**TOM6 – Mitochondrial import receptor subunit TOM6 homolog in Arabidopsis thaliana**

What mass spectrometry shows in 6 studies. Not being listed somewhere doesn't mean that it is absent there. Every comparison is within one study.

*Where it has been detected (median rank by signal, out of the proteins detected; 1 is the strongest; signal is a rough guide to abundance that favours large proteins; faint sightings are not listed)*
  root — no. 2500 of 7300 (2 studies, 1200 to 3800)
  whole plant — no. 2800 of 8400 (2 studies, 2000 to 3500)

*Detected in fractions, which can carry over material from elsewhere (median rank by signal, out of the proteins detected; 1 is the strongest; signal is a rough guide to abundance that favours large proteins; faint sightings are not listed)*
  root, plasma membrane — no. 1100 of 4800 (1 study)

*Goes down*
  nitrogen starvation vs control with nitrogen, in atg7 knockout, in Arabidopsis thaliana plants: 9.7× (n=4)
  nitrogen starvation vs control with nitrogen, in atg8 nine-gene mutant, in Arabidopsis thaliana plants: 5.3× (n=4)

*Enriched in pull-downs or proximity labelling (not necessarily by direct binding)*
  MTF BirA mitochondrial pull-down vs wild-type control pull-down, in streptavidin pull-downs of mitochondria from Arabidopsis thaliana root cell cultures: 2× (n=3)
  mRACE pull-down of MTF-labelled mitochondria vs wild-type negative control, root cultures, in mRACE affinity purifications from Arabidopsis thaliana root cultures: 2.2× (n=3)